**TCDM_07451 Uncharacterized protein, Trypanosoma cruzi [V5BIY9]**

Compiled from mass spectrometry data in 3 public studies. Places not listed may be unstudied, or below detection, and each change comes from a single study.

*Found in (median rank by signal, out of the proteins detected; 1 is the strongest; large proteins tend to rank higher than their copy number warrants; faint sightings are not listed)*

  cultured cells  no. 730 of 3200 (3 studies, 660 to 890)
  cultured cells (Trypanosoma cruzi with Rattus norvegicus)  no. 1100 of 3100 (1 study)

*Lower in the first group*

  metacyclic trypomastigotes vs epimastigotes — Trypanosoma cruzi Sylvio X10 metacyclic trypomastigotes purified from culture vs Trypanosoma cruzi Sylvio X10 epimastigotes from axenic culture — 6.7x (n=4)
  cell-derived trypomastigotes vs epimastigotes — Trypanosoma cruzi Sylvio X10 cell culture-derived trypomastigotes from infected H9-C2 cardiomyocyte cultures vs Trypanosoma cruzi Sylvio X10 epimastigotes from axenic culture — 4.4x (n=4)